cyaY (Iron-sulfur cluster assembly protein CyaY), Escherichia coli

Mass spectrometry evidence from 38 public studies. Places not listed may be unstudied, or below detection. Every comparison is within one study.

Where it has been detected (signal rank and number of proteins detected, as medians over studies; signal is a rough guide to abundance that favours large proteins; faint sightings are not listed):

  cultured cells [rank 1000 of 2000 (33 studies, middle half 840 to 1200)]
  cultured cells (Escherichia coli with Escherichia virus T7) [rank 1200 of 2700 (1 study)]
  biofilm [rank 1300 of 2100 (2 studies, 1200 to 1400)]
  cultured cells (Escherichia coli with Escherichia phage hildybeyeler) [rank 1400 of 2400 (1 study)]
  biofilm (Proteus mirabilis with Escherichia coli) [rank 3300 of 5300 (1 study)]
  biofilm (Proteus mirabilis with Escherichia coli with Enterococcus faecalis) [rank 3700 of 5700 (1 study)]

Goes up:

  aerobic vs anaerobic growth, wild type, in uropathogenic Escherichia coli CFT073 cells grown in MOPS glucose minimal medium: 1.6× (n=3)

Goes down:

  fur ryhB double deletion vs wild type, anaerobic growth, in uropathogenic Escherichia coli CFT073 cells grown in MOPS glucose minimal medium: 2.3× (n=3)
  aerobic vs anaerobic growth, wild type, in Escherichia coli K-12 MG1655 cells grown in MOPS glucose minimal medium: 2.1× (n=3)
  90 min outgrowth vs stationary phase (0 min), in Escherichia coli K-12 cells growing in LB: 8.9× (n=2)